Rattus norvegicus Tmem63c – Osmosensitive cation channel TMEM63C [D3ZNF5]

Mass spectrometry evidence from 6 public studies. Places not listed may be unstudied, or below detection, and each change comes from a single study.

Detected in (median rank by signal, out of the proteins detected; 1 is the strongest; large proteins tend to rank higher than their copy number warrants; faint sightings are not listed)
• neurointermediate lobe of pituitary  no. 3400 of 7400 (2 studies, 3200 to 3500)
• spinal cord  no. 3600 of 6000 (2 studies, 3400 to 3800)
• INS-1E cells  no. 7000 of 10000 (1 study)

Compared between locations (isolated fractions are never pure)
• Rattus norvegicus brain | synaptic vesicle fraction vs synaptosome fraction | 7.1-fold higher (n=3)